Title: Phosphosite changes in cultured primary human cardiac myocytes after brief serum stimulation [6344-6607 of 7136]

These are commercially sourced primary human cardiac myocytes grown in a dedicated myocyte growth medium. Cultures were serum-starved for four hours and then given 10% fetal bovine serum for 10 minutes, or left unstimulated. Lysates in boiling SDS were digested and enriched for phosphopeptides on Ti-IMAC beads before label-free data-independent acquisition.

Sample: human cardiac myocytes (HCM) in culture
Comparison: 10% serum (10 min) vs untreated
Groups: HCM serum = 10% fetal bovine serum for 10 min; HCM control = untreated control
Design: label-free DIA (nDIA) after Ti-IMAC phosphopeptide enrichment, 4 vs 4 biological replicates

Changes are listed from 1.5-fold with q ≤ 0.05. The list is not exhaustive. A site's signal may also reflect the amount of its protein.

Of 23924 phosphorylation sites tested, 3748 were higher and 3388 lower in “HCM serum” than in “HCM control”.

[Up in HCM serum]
SNRPG S66 [P62308]; 1.8x, 4/4 agree
TDRD3 T114 [Q9H7E2]; 1.8x, 4/4 agree
TSC2 S1364 [P49815]; 1.8x, 4/4 agree
NR3C2 S283 [P08235]; 1.8x, 4/4 agree
WDR7 S1456 [Q9Y4E6]; 1.8x, 4/4 agree
PPP1R10 T256 [Q96QC0]; 1.8x, 4/4 agree
SH2D4A S315 [Q9H788]; 1.8x, 4/4 agree
FOXK1 T436 [P85037]; 1.8x, 4/4 agree
KLF13 S268 [Q9Y2Y9]; 1.8x, 4/4 agree
TGS1 S298 [Q96RS0]; 1.8x, 4/4 agree
PRRC2C S779 [Q9Y520]; 1.8x, 4/4 agree
EPS8 S574 [Q12929]; 1.8x, 4/4 agree
KIRREL1 S737 [Q96J84]; 1.8x, 4/4 agree
DSN1 S30 [Q9H410]; 1.8x, 4/4 agree
LARP1 T376 [Q6PKG0]; 1.8x, 4/4 agree
KATNIP S368 [O60303]; 1.8x, 4/4 agree
SCCPDH S254 [Q8NBX0]; 1.8x, 4/4 agree
SAMD1 S161 [Q6SPF0]; 1.8x, 4/4 agree
TBC1D5 S539 [Q92609]; 1.8x, 4/4 agree
PAK2 S152 [Q13177]; 1.8x, 4/4 agree
RAB11FIP5 S395 [Q9BXF6]; 1.8x, 4/4 agree
TATDN2 S80 [Q93075]; 1.8x, 4/4 agree
TSPAN10 S7 [Q9H1Z9]; 1.8x, 4/4 agree
ARHGEF28 S758 [Q8N1W1]; 1.8x, 4/4 agree
FAM168B S6 [A1KXE4]; 1.8x, 4/4 agree
ARID1A S301 [O14497]; 1.8x, 4/4 agree
SACS S4264 [Q9NZJ4]; 1.8x, 4/4 agree
JUND S100 [P17535]; 1.8x, 4/4 agree
CHAMP1 S355 [Q96JM3]; 1.8x, 4/4 agree
SYNJ1 T1092 [O43426]; 1.8x, 4/4 agree
NCOR2 S1775 [Q9Y618]; 1.8x, 4/4 agree
WASHC2A S1008 [Q641Q2]; 1.8x, 4/4 agree
GOLGA3 S1392 [Q08378]; 1.8x, 4/4 agree
MAP4K5 S335 [Q9Y4K4]; 1.8x, 4/4 agree
LZTS1 S50 [Q9Y250]; 1.8x, 4/4 agree
AKAP13 S1363 [Q12802]; 1.8x, 4/4 agree
AHNAK S5752 [Q09666]; 1.8x, 4/4 agree
PTK2 S893 [Q05397]; 1.8x, 4/4 agree
DYNC1I2 S101 [Q13409]; 1.8x, 4/4 agree
GRAMD2B S319 [Q96HH9]; 1.8x, 4/4 agree
MICALL2 S649 [Q8IY33]; 1.8x, 4/4 agree
EXOC1 T568 [Q9NV70]; 1.8x, 4/4 agree
XRN2 S487 [Q9H0D6]; 1.8x, 4/4 agree
SVIL S968 [O95425]; 1.8x, 4/4 agree
NELFA S363 [Q9H3P2]; 1.8x, 4/4 agree
ARHGAP29 S521 [Q52LW3]; 1.8x, 4/4 agree
GIT1 S592 [Q9Y2X7]; 1.8x, 4/4 agree
DENND2B S673 [P78524]; 1.8x, 4/4 agree
CEP170B S421 [Q9Y4F5]; 1.8x, 4/4 agree
TRIM46 S79 [Q7Z4K8]; 1.8x, 4/4 agree
DLC1 S354 [Q96QB1]; 1.8x, 4/4 agree
NCOR1 S1977 [O75376]; 1.8x, 4/4 agree
RAI14 S915 [Q9P0K7]; 1.8x, 4/4 agree
CDK14 S78 [O94921]; 1.8x, 4/4 agree
WIZ S1017 [O95785]; 1.8x, 4/4 agree
WIZ S1012 [O95785]; 1.8x, 4/4 agree
CARHSP1 S30 [Q9Y2V2]; 1.8x, 4/4 agree
N4BP1 S335 [O75113]; 1.8x, 4/4 agree
HDAC7 S358 [Q8WUI4]; 1.8x, 4/4 agree
PTPN1 S295 [P18031]; 1.8x, 4/4 agree
CBX8 S256 [Q9HC52]; 1.8x, 4/4 agree
CARHSP1 S32 [Q9Y2V2]; 1.8x, 4/4 agree
RPS6KA3 T577 [P51812]; 1.8x, 4/4 agree
RELCH S56 [Q9P260]; 1.8x, 4/4 agree
ACBD3 S43 [Q9H3P7]; 1.8x, 4/4 agree
LAMTOR1 S141 [Q6IAA8]; 1.8x, 4/4 agree
SNX4 S22 [O95219]; 1.8x, 4/4 agree
BLOC1S4 S186 [Q9NUP1]; 1.8x, 4/4 agree
MYCBP2 S1624 [O75592]; 1.8x, 4/4 agree
RTN4 S121 [Q9NQC3]; 1.8x, 4/4 agree
PDE4DIP S992 [Q5VU43]; 1.8x, 4/4 agree
VAPA S214 [Q9P0L0]; 1.8x, 4/4 agree
CTTN S418 [Q14247]; 1.8x, 4/4 agree
RIF1 S1616 [Q5UIP0]; 1.8x, 4/4 agree
ZC3H12C S651 [Q9C0D7]; 1.8x, 4/4 agree
PDXDC1 S779 [Q6P996]; 1.8x, 4/4 agree
CDK17 S165 [Q00537]; 1.7x, 4/4 agree
IRS2 T527 [Q9Y4H2]; 1.7x, 4/4 agree
PRUNE2 S2023 [Q8WUY3]; 1.7x, 4/4 agree
CCDC92 S211 [Q53HC0]; 1.7x, 4/4 agree
HSPB1 S176 [P04792]; 1.7x, 4/4 agree
ARHGAP12 S451 [Q8IWW6]; 1.7x, 4/4 agree
ANKRD17 S2045 [O75179]; 1.7x, 4/4 agree
MAST4 S1779 [O15021]; 1.7x, 4/4 agree
DDI2 S128 [Q5TDH0]; 1.7x, 4/4 agree
KIF13A S636 [Q9H1H9]; 1.7x, 4/4 agree
IQCE S130 [Q6IPM2]; 1.7x, 4/4 agree
RACGAP1 T251 [Q9H0H5]; 1.7x, 4/4 agree
ANKS1A S887 [Q92625]; 1.7x, 4/4 agree
TMEM63B S102 [Q5T3F8]; 1.7x, 4/4 agree
APMAP T19 [Q9HDC9]; 1.7x, 4/4 agree
TBXA2R S329 [P21731]; 1.7x, 4/4 agree
PRPF6 Y222 [O94906]; 1.7x, 4/4 agree
HGH1 T388 [Q9BTY7]; 1.7x, 4/4 agree
KIFAP3 S60 [Q92845]; 1.7x, 4/4 agree
PARD3 Y1080 [Q8TEW0]; 1.7x, 4/4 agree
FLNC S2233 [Q14315]; 1.7x, 4/4 agree
E2F4 S218 [Q16254]; 1.7x, 4/4 agree
ARHGEF12 S1176 [Q9NZN5]; 1.7x, 4/4 agree
GSPT2 S191 [Q8IYD1]; 1.7x, 4/4 agree
NAA30 S190 [Q147X3]; 1.7x, 4/4 agree
DERL1 S226 [Q9BUN8]; 1.7x, 4/4 agree
CARMIL1 S1331 [Q5VZK9]; 1.7x, 4/4 agree
CDC42EP4 S109 [Q9H3Q1]; 1.7x, 4/4 agree
NAV1 S1253 [Q8NEY1]; 1.7x, 4/4 agree
FNIP1 S760 [Q8TF40]; 1.7x, 4/4 agree
CTTNBP2NL S523 [Q9P2B4]; 1.7x, 4/4 agree
HCFC1 S666 [P51610]; 1.7x, 4/4 agree
YEATS2 S575 [Q9ULM3]; 1.7x, 4/4 agree
TP53BP1 T1056 [Q12888]; 1.7x, 4/4 agree
RAB11FIP5 S361 [Q9BXF6]; 1.7x, 4/4 agree
MRTFB S211 [Q9ULH7]; 1.7x, 4/4 agree
SH3D19 S65 [Q5HYK7]; 1.7x, 4/4 agree
STX6 S152 [O43752]; 1.7x, 4/4 agree
ANK3 T4219 [Q12955]; 1.7x, 4/4 agree
DCBLD1 S635 [Q8N8Z6]; 1.7x, 4/4 agree
SLC16A2 S8 [P36021]; 1.7x, 4/4 agree
YEATS2 S473 [Q9ULM3]; 1.7x, 4/4 agree
TBCC S168 [Q15814]; 1.7x, 4/4 agree
GTF3C1 S1865 [Q12789]; 1.7x, 4/4 agree
FBXW9 S59 [Q5XUX1]; 1.7x, 4/4 agree
NCOA6 T1880 [Q14686]; 1.7x, 4/4 agree
STX4 Y251 [Q12846]; 1.7x, 4/4 agree
CAMLG S55 [P49069]; 1.7x, 4/4 agree
ADCY9 S710 [O60503]; 1.7x, 4/4 agree
MAP1A T1318 [P78559]; 1.7x, 4/4 agree
PRUNE2 T2331 [Q8WUY3]; 1.7x, 4/4 agree
LPIN1 S162 [Q14693]; 1.7x, 4/4 agree
MARK3 S543 [P27448]; 1.7x, 4/4 agree
MYCT1 S149 [Q8N699]; 1.7x, 4/4 agree
LUZP1 S995 [Q86V48]; 1.7x, 4/4 agree
RBM27 T447 [Q9P2N5]; 1.7x, 4/4 agree

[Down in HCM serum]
HNRNPH3 S275 [P31942]; 1.6x, 4/4 agree
MAP3K11 S507 [Q16584]; 1.6x, 4/4 agree
PDZRN3 S882 [Q9UPQ7]; 1.6x, 4/4 agree
SNRPD2 S105 [P62316]; 1.6x, 4/4 agree
ARHGAP23 S623 [Q9P227]; 1.6x, 4/4 agree
MTCL1 S263 [Q9Y4B5]; 1.6x, 4/4 agree
AHNAK S5318 [Q09666]; 1.6x, 4/4 agree
NCOR1 T1484 [O75376]; 1.6x, 4/4 agree
NUDC S298 [Q9Y266]; 1.6x, 4/4 agree
USP47 S868 [Q96K76]; 1.6x, 4/4 agree
TSC1 S673 [Q92574]; 1.6x, 4/4 agree
PLEKHA5 S410 [Q9HAU0]; 1.6x, 4/4 agree
CCDC102A S28 [Q96A19]; 1.6x, 4/4 agree
GOLM2 S328 [Q6P4E1]; 1.6x, 4/4 agree
TOGARAM1 S762 [Q9Y4F4]; 1.6x, 4/4 agree
MAP1B S1793 [P46821]; 1.6x, 4/4 agree
PHF2 S705 [O75151]; 1.6x, 4/4 agree
DLC1 S577 [Q96QB1]; 1.6x, 4/4 agree
TRPS1 S127 [Q9UHF7]; 1.6x, 4/4 agree
PTPN3 S359 [P26045]; 1.6x, 4/4 agree
PDGFRA S1042 [P16234]; 1.6x, 4/4 agree
NAV2 S481 [Q8IVL1]; 1.6x, 4/4 agree
PRRC2A T782 [P48634]; 1.6x, 4/4 agree
CAVIN2 S288 [O95810]; 1.6x, 4/4 agree
FILIP1L T994 [Q4L180]; 1.6x, 4/4 agree
SH3BP1 S17 [Q9Y3L3]; 1.6x, 4/4 agree
MARCKS S167 [P29966]; 1.6x, 4/4 agree
PLCB1 S1199 [Q9NQ66]; 1.6x, 4/4 agree
LPIN1 T563 [Q14693]; 1.6x, 4/4 agree
ITSN2 S889 [Q9NZM3]; 1.6x, 4/4 agree
YES1 Y32 [P07947]; 1.6x, 4/4 agree
DNAJB6 S277 [O75190]; 1.6x, 4/4 agree
FMNL3 S174 [Q8IVF7]; 1.6x, 4/4 agree
SYNPO S685 [Q8N3V7]; 1.6x, 4/4 agree
SF3B2 S309 [Q13435]; 1.6x, 4/4 agree
ZNF609 S758 [O15014]; 1.6x, 4/4 agree
ENOX1 S254 [Q8TC92]; 1.6x, 4/4 agree
CIRBP S138 [Q14011]; 1.6x, 4/4 agree
AHNAK S3416 [Q09666]; 1.6x, 4/4 agree
APC S2125 [P25054]; 1.6x, 4/4 agree
MPP1 S57 [Q00013]; 1.6x, 4/4 agree
SRRM2 S2132 [Q9UQ35]; 1.6x, 4/4 agree
LRRFIP1 S116 [Q32MZ4]; 1.6x, 4/4 agree
ANK3 S1462 [Q12955]; 1.6x, 4/4 agree
MAP1A S986 [P78559]; 1.6x, 4/4 agree
ANXA2 S2 [P07355]; 1.6x, 4/4 agree
MIA2 S1243 [Q96PC5]; 1.6x, 4/4 agree
CEP170 S589 [Q5SW79]; 1.6x, 4/4 agree
IBTK S1116 [Q9P2D0]; 1.6x, 4/4 agree
GAB2 S405 [Q9UQC2]; 1.6x, 4/4 agree
SQSTM1 T269 [Q13501]; 1.6x, 4/4 agree
EMSY S168 [Q7Z589]; 1.6x, 4/4 agree
C2CD5 S305 [Q86YS7]; 1.6x, 4/4 agree
MICAL2 T657 [O94851]; 1.6x, 4/4 agree
TACC2 S2569 [O95359]; 1.6x, 4/4 agree
FAM53C S273 [Q9NYF3]; 1.6x, 4/4 agree
TP53BP1 S265 [Q12888]; 1.6x, 4/4 agree
SYNJ1 S1318 [O43426]; 1.6x, 4/4 agree
FAM83H S785 [Q6ZRV2]; 1.6x, 4/4 agree
RB1CC1 S644 [Q8TDY2]; 1.6x, 4/4 agree
GSS S415 [P48637]; 1.6x, 4/4 agree
DPYSL2 T509 [Q16555]; 1.6x, 4/4 agree
MACF1 S7292 [Q9UPN3]; 1.6x, 4/4 agree
PLEKHA5 S933 [Q9HAU0]; 1.6x, 4/4 agree
GOLGA3 S389 [Q08378]; 1.6x, 4/4 agree
STAG2 S1061 [Q8N3U4]; 1.6x, 4/4 agree
ABLIM3 S282 [O94929]; 1.6x, 4/4 agree
CNN2 S11 [Q99439]; 1.6x, 4/4 agree
PHLDB2 S157 [Q86SQ0]; 1.6x, 4/4 agree
FAM124A S321 [Q86V42]; 1.6x, 4/4 agree
HSP90AA1 S623 [P07900]; 1.6x, 4/4 agree
ARHGAP21 S477 [Q5T5U3]; 1.6x, 4/4 agree
SLC15A4 S298 [Q8N697]; 1.6x, 4/4 agree
UBN2 S1123 [Q6ZU65]; 1.6x, 4/4 agree
TBL3 S257 [Q12788]; 1.6x, 4/4 agree
MYO18A S987 [Q92614]; 1.6x, 4/4 agree
ADGRL2 S1430 [O95490]; 1.6x, 4/4 agree
SVIL S549 [O95425]; 1.6x, 4/4 agree
PKM T50 [P14618]; 1.6x, 4/4 agree
ITCH S240 [Q96J02]; 1.6x, 4/4 agree
ANKRD50 S1222 [Q9ULJ7]; 1.6x, 4/4 agree
RAB4B S193 [P61018]; 1.6x, 4/4 agree
ERBIN S1286 [Q96RT1]; 1.6x, 4/4 agree
TMF1 T401 [P82094]; 1.6x, 4/4 agree
DOCK5 S1781 [Q9H7D0]; 1.6x, 4/4 agree
IRS1 S766 [P35568]; 1.6x, 4/4 agree
SYMPK S1243 [Q92797]; 1.6x, 4/4 agree
SLC17A5 S16 [Q9NRA2]; 1.6x, 4/4 agree
N4BP1 T242 [O75113]; 1.6x, 4/4 agree
STX8 S96 [Q9UNK0]; 1.6x, 4/4 agree
ACIN1 S478 [Q9UKV3]; 1.6x, 4/4 agree
TCEA3 S115 [O75764]; 1.6x, 4/4 agree
NACAD S1303 [O15069]; 1.6x, 4/4 agree
DUSP6 S351 [Q16828]; 1.6x, 4/4 agree
MPDZ S1818 [O75970]; 1.5x, 4/4 agree
LARP4 S597 [Q71RC2]; 1.5x, 4/4 agree
FRYL S1941 and/or S1945 [O94915]; 1.5x, 4/4 agree
ANKRD50 S1111 [Q9ULJ7]; 1.5x, 4/4 agree
AHNAK S2313 [Q09666]; 1.5x, 4/4 agree
PLEKHA5 T438 [Q9HAU0]; 1.5x, 4/4 agree
UBL4A S90 [P11441]; 1.5x, 4/4 agree
TNKS1BP1 S429 [Q9C0C2]; 1.5x, 4/4 agree
DNMBP S684 [Q6XZF7]; 1.5x, 4/4 agree
IRS1 S348 [P35568]; 1.5x, 4/4 agree
VIPAS39 S108 [Q9H9C1]; 1.5x, 4/4 agree
FCHO2 S387 [Q0JRZ9]; 1.5x, 4/4 agree
ARHGEF17 S348 [Q96PE2]; 1.5x, 4/4 agree
CENPC S333 [Q03188]; 1.5x, 4/4 agree
RECQL4 S185 [O94761]; 1.5x, 4/4 agree
MED1 S1536 [Q15648]; 1.5x, 4/4 agree
CDK13 S383 [Q14004]; 1.5x, 4/4 agree
SRRM2 S950 [Q9UQ35]; 1.5x, 4/4 agree
SVIL S1422 [O95425]; 1.5x, 4/4 agree
PALS2 S106 [Q9NZW5]; 1.5x, 4/4 agree
EXOC2 T440 [Q96KP1]; 1.5x, 4/4 agree
TBC1D1 S235 [Q86TI0]; 1.5x, 4/4 agree
NCBP3 S415 [Q53F19]; 1.5x, 4/4 agree
AHSA1 S172 [O95433]; 1.5x, 4/4 agree
CCDC88A S1807 [Q3V6T2]; 1.5x, 4/4 agree
SIPA1L1 S1255 [O43166]; 1.5x, 4/4 agree
PHLDB2 S117 [Q86SQ0]; 1.5x, 4/4 agree
MARCKS S163 [P29966]; 1.5x, 4/4 agree
AHNAK2 S693 [Q8IVF2]; 1.5x, 4/4 agree
AHNAK2 S3656 [Q8IVF2]; 1.5x, 4/4 agree
AHNAK S5195 [Q09666]; 1.5x, 4/4 agree
CLIP1 S147 [P30622]; 1.5x, 4/4 agree
MAP4K4 S900 [O95819]; 1.5x, 4/4 agree
PTPN13 S908 [Q12923]; 1.5x, 4/4 agree
AHNAK2 S4962 and/or S4966 [Q8IVF2]; 1.5x, 4/4 agree
KMT2A S2167 [Q03164]; 1.5x, 4/4 agree
TAMALIN T77 [Q7Z6J2]; 1.5x, 4/4 agree
MAP3K20 S727 [Q9NYL2]; 1.5x, 4/4 agree